Title: Os06g0687800, Os06g0687800 protein in Oryza sativa

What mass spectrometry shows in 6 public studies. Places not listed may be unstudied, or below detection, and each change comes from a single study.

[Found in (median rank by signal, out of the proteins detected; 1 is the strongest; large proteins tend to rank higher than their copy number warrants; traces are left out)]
  seed | rank 1700 of 6000 (1 study)
  seedling | rank 1900 of 4200 (1 study)
  leaf | rank 2700 of 7500 (3 studies, 2300 to 5200)
  shoot (Oryza sativa with Rhizoctonia solani) | rank 2100 of 4300 (1 study)
  shoot | rank 2200 of 4300 (1 study)

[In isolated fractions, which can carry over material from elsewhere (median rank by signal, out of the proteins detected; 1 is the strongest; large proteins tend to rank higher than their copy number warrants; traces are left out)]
  leaf sheath, plasma membrane | rank 340 of 1900 (1 study)
  shoot, extracellular vesicles (Oryza sativa with Rhizoctonia solani) | rank 780 of 3300 (1 study)
  shoot, extracellular vesicles | rank 870 of 3900 (1 study)